PLD3 (Phospholipase D family member 3) in Sus scrofa

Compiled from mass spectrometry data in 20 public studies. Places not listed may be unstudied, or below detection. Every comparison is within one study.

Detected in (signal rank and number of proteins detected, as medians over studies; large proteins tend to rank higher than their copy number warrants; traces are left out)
- pituitary gland — no. 43 of 6400 (1 study)
- cerebral cortex — no. 680 of 4600 (1 study)
- pancreatic ductal organoids — no. 970 of 8300 (1 study)
- cerebrospinal fluid — no. 290 of 740 (1 study)
- caudate nucleus — no. 940 of 5100 (1 study)
- pancreas — no. 1100 of 6500 (2 studies, 1100 to 1200)
- lung — no. 1300 of 4600 (1 study)
- liver — no. 1600 of 5600 (1 study)
- lung — no. 1700 of 6100 (1 study)
- ileum — no. 1600 of 3300 (1 study)
- longissimus dorsi muscle — no. 2000 of 5100 (1 study)
- peripheral blood mononuclear cells — no. 1500 of 2800 (1 study)
- fermented sausage (Sus scrofa with Lactococcus lactis) — no. 1300 of 1900 (1 study)
- IPEC-J2 cells — no. 1300 of 2000 (1 study)
- proximal colon — no. 1900 of 3500 (1 study)
- anterior pituitary cells — no. 2600 of 6400 (1 study)
- kidney — no. 2000 of 3300 (1 study)
- stomach pylorus — no. 2000 of 3000 (1 study)
- lung lower lobe — no. 2200 of 3200 (1 study)
- endometrium — no. 3000 of 5100 (1 study)
- left atrium — no. 3100 of 5200 (1 study)

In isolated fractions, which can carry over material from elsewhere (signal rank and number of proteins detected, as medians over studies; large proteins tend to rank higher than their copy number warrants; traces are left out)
- small intestine, extracellular matrix — no. 69 of 700 (1 study)
- small intestine, decellularized extracellular matrix — no. 93 of 320 (1 study)

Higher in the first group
- Duchenne muscular dystrophy model (DMD exon 52 deletion) vs wild type [skeletal muscle (tibialis cranialis) of 3.5-month-old pigs]: 2.1× (n=3)

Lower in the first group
- 6 months vs 0 months old, large-body Lijiang pigs [longissimus dorsi muscle of large-body Lijiang pigs]: 2.9× (n=3)
- 6 months vs 0 months old, small-body Lijiang pigs [longissimus dorsi muscle of small-body Lijiang pigs]: 2.4× (n=3)